== Canis lupus GOSR1, Golgi SNAP receptor complex member 1 ==

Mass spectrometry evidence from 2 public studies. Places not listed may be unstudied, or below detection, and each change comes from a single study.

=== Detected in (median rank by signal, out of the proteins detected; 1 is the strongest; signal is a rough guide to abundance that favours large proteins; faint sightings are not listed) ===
- endothelial colony-forming cells: rank 3400 of 7200 (1 study)

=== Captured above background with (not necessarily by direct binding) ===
- claudin 18.1 pull-down vs GFP alone, in anti-GFP pull-downs from MDCK-C7 cells expressing tagged human claudins or GFP: 2.4x (n=4)
- claudin 18.2 pull-down vs GFP alone, in anti-GFP pull-downs from MDCK-C7 cells expressing tagged human claudins or GFP: 2.1x (n=4)
- claudin 9 pull-down vs GFP alone, in anti-GFP pull-downs from MDCK-C7 cells expressing tagged human claudins or GFP: 2.2x (n=4)